**CPS1 (Carbamoyl-phosphate synthase 1) in Sus scrofa**

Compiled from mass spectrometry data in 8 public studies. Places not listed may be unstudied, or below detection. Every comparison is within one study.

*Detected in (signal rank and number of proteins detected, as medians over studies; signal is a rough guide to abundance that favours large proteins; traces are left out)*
- liver — #2 of 3700 (2 studies, 1 to 4)
- duodenum — #91 of 3500 (1 study)
- jejunum — #100 of 3500 (1 study)
- ileum — #170 of 3300 (1 study)
- sperm — #460 of 1300 (1 study)
- stomach pylorus — #880 of 3000 (1 study)
- small intestine submucosa — #640 of 1300 (1 study)

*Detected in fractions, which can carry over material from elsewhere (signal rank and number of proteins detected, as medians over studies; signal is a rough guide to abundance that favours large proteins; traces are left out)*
- liver, microsomes — #1 of 1600 (1 study)
- liver, cytosol — #12 of 1300 (1 study)
- liver, microsomes — #19 of 1800 (1 study)

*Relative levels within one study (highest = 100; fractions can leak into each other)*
- jejunum 100, distal colon 47, proximal colon 42

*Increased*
- 240 days vs 60 days of age — backfat of Ningxiang barrow pigs — 1.6-fold (n=3)

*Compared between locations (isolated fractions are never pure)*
- jejunum vs proximal colon — gastrointestinal mucus of adult pig — 2.3-fold higher (n=3)